rpl7, Large ribosomal subunit protein uL30 in Danio rerio

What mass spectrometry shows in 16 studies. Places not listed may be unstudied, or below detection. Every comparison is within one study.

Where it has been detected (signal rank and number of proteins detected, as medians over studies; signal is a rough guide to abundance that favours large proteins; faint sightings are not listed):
* PAC2 cells	rank 79 of 6400 (1 study)
* gut	rank 42 of 480 (1 study)
* larva	rank 77 of 1300 (1 study)
* endothelial cells	rank 140 of 2000 (1 study)
* liver	rank 190 of 3000 (2 studies, 160 to 210)
* larval trunk	rank 270 of 5700 (1 study)
* embryo	rank 230 of 1500 (3 studies, 170 to 280)
* atrium	rank 560 of 5300 (1 study)
* ventricle	rank 580 of 5000 (1 study)
* eye	rank 630 of 2700 (1 study)
* gastrointestinal tract	rank 520 of 1700 (1 study)
* testis	rank 440 of 1100 (1 study)
* heart	rank 460 of 1200 (1 study)
* sperm	rank 1400 of 4700 (1 study)

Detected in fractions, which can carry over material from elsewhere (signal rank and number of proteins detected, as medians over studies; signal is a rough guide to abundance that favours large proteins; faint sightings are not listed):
* lens, cortex	rank 230 of 1600 (1 study)
* lens, nucleus	rank 360 of 1500 (1 study)

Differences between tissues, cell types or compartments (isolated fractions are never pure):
* lens of adult wild-type AB zebrafish | lens nucleus vs lens cortex | 2× lower (n=3)